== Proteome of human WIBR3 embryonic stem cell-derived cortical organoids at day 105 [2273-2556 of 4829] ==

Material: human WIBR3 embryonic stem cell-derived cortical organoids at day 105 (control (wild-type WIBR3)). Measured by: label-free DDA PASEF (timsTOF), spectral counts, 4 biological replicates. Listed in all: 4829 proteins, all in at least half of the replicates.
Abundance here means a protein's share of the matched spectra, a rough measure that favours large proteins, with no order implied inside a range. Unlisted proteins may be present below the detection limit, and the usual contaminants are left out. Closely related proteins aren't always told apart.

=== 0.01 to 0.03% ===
* AHCYL2
* AKR1C2
* AKT3
* ANKS1A
* ANP32B
* AP1S2
* APOO
* ARFGAP2
* ARFGAP3
* ARL8A
* ARPIN
* ARSB
* ATP2B2
* ATP5MF
* ATP5MG
* BAX
* BBS2
* BCAR1
* BCAT1
* BIRC6
* BOLA2
* BRD4
* CACHD1
* CAMSAP1
* CARS2
* CBX3
* CCDC93
* CDC42EP4
* CDH6
* CHERP
* CHMP1A
* CHMP5
* CHN1
* CHP1
* CISD2
* CLNS1A
* CMBL
* CNTFR
* CNTNAP1
* COLGALT2
* COPE
* COPS8
* COX5A
* CPSF6
* CSNK1E
* CSNK2B
* CSRP1
* CSTF3
* CTH
* CUX1
* CWC15
* CYCS
* DAG1
* DAP3
* DBT
* DCP1A
* DCTPP1
* DDX24
* DHX38
* DIDO1
* DLG4
* DNAJB6
* DNMT3A
* DPF2
* DRG2
* DSP
* DTNA
* DUSP3
* ECHDC1
* EIF1AY
* EMC3
* EML1
* ENOPH1
* EPDR1
* ERBIN
* ERLIN1
* ESYT2
* EWSR1
* FABP4
* FAM171A2
* FAM3C
* FBXW9
* FECH
* FKBP2
* FKBP8
* GABARAPL2
* GAN
* GATM
* GCDH
* GDPD2
* GET4
* GK
* GLDC
* GLS
* GMDS
* GNAZ
* GNPDA2
* GPAA1
* GPM6A
* GPM6B
* GPRIN1
* GSTA4
* GTF3C3
* H2AC11
* HEBP1
* HIF1AN
* HIKESHI
* HIP1R
* HMGCL
* HOMER3
* IFIT5
* IFT74
* IGLON5
* ISG15
* JMJD7
* KHDRBS3
* KIFBP
* KPNA1
* KPNA4
* LANCL2
* LEMD2
* LHPP
* LRCH2
* LRRFIP2
* LSM6
* LSM8
* MAN2C1
* MAP2K1
* MEST
* MIX23
* MPRIP
* MPZL1
* MRC2
* MRPL1
* MRPL12
* MRPL14
* MRPL22
* MRPL44
* MRPS7
* MSI2
* MTMR1
* MTPN
* MTTP
* MVP
* MYL11
* NAGA
* NAXE
* NCAN
* NCS1
* NDUFA12
* NDUFA4
* NDUFB4
* NDUFS8
* NECAB2
* NECAP1
* NECAP2
* NEDD1
* NELFE
* NENF
* NOLC1
* NTMT1
* NUDCD1
* NUDT11
* NUDT16
* NUDT16L1
* NUP37
* OSBPL1A
* OSGEP
* PAXX
* PCYT1B
* PDE12
* PDE1A
* PDXDC1
* PFKFB2
* PGM5
* PHKB
* PIGU
* PIK3R4
* PIP5K1C
* PKN2
* PLCD3
* PLOD3
* PNPLA6
* PNPLA8
* PNPO
* POFUT2
* POLDIP2
* POLR2C
* POMGNT2
* PPP1R17
* PPP2R5A
* PPP3R1
* PPP6C
* PTP4A2
* PYCR2
* QPRT
* RAB24
* RAB39B
* RAB3A
* RAD23A
* RBBP9
* RDH14
* RETREG2
* RFC4
* RNF20
* RPA2
* RPA3
* RPAP3
* RPL19
* RPL32
* RPS15A
* RPS28
* RPTOR
* RSBN1
* RSU1
* S100A9
* SARS2
* SBF2
* SEH1L
* SELENOH
* SH3GL1
* SKIC8
* SLC1A2
* SLC25A5
* SLC2A3
* SLIT1
* SLIT2
* SMARCD3
* SMNDC1
* SNRPD3
* SNX17
* SNX3
* SORBS1
* SPG21
* SRI
* SRPRB
* SRSF6
* STAM2
* STRN3
* STX5
* SUMF2
* SUPV3L1
* SWAP70
* SYNRG
* TACO1
* TCF25
* TEX10
* THNSL1
* THYN1
* TIA1
* TM9SF2
* TMEM209
* TMEM263
* TMEM33
* TMEM35A
* TMEM65
* TMSB4X
* TOM1L1
* TOMM34
* TPD52
* TPM1
* TRA2B
* TRIM24
* TTC28
* TTC38
* TTYH3
* UAP1
* UBE4B
* UCHL3
* UFSP2
* UNC119B
* UROD
* USP8
* VAMP2
* VPS11
* VPS4A
* WBP11
* WBP2
* WDR13
* WIPI2
* YTHDF3
* ZC3H18
* ZMYM4
* ZNF207